At2g38000 Chaperone protein dnaJ-like protein, Arabidopsis thaliana [AT2G38000]

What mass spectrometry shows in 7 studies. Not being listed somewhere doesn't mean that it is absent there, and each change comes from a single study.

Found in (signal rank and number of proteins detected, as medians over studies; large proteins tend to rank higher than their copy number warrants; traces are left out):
  seed; #2700 of 7800 (1 study)
  shoot; #3200 of 6100 (2 studies, 2300 to 4100)
  whole plant; #4800 of 10000 (1 study)
  root; #4000 of 7100 (2 studies, 3400 to 4600)

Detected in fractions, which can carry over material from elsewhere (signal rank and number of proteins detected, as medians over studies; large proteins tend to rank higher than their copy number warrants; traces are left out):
  root, plasma membrane; #1100 of 4800 (1 study)

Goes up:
  seeds of Arabidopsis thaliana accession Cvi-0 | imbibed (48 h) vs after-ripened seeds, monosomal fraction | 2-fold (n=3)
  seeds of Arabidopsis thaliana accession Cvi-0 vs seeds of Arabidopsis thaliana accession Col-0 | Cvi-0 vs Col-0, imbibed seeds, monosomal fraction | 2.2-fold (n=3)